acrD (Probable aminoglycoside efflux pump) in Escherichia coli

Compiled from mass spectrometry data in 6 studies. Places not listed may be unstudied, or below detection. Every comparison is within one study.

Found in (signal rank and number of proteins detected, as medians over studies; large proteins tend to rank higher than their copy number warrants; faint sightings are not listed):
cultured cells	#1600 of 2400 (2 studies, 1500 to 1700)

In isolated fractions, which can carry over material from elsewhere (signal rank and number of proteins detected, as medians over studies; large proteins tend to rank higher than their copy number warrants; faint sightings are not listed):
cultured cells, membrane vesicles, gradient fraction 4	#420 of 2000 (1 study)
cultured cells, membrane vesicles, gradient fraction 5	#440 of 2000 (1 study)
cultured cells, membrane vesicles, gradient fraction 3	#400 of 1600 (1 study)
cultured cells, membrane vesicles, gradient fraction 6	#480 of 2000 (1 study)
cultured cells, membranes	#570 of 2000 (1 study)
cultured cells, membrane vesicles, gradient fraction 7	#580 of 2000 (1 study)

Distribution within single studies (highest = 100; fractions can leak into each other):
fractions of cultured cells: membrane vesicles, gradient fraction 4 100, membrane vesicles, gradient fraction 3 86, membrane vesicles, gradient fraction 5 86, membrane vesicles, gradient fraction 6 72, down to membrane vesicles 38

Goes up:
fur ryhB double deletion vs wild type, anaerobic growth [uropathogenic Escherichia coli CFT073 cells grown in MOPS glucose minimal medium]: 3.8x (n=3)
hfq deletion vs wild type [Escherichia coli K-12 MG1655 cells grown in Gutnick minimal medium and nitrogen-starved for 24 h]: 1.5x (n=3)
nitroxoline-resistant mutant M7 vs wild type [Escherichia coli ATCC 25922 grown to early stationary phase in Mueller-Hinton broth]: 2x (n=4)
nitroxoline-resistant mutant M10 vs wild type [Escherichia coli ATCC 25922 grown to early stationary phase in Mueller-Hinton broth]: 2.8x (n=4)
tolC ybjP double deletion vs wild type, stationary phase [Escherichia coli BW25113 cells grown in Mueller Hinton broth, stationary phase]: 1.8x (n=3)

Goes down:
aerobic vs anaerobic growth, wild type [uropathogenic Escherichia coli CFT073 cells grown in MOPS glucose minimal medium]: 1.7x (n=3)
lon E240K suppressor vs rnpA49 parent, both at 30 C [Escherichia coli K-12 MG1655 cultures]: 1.4x (n=2)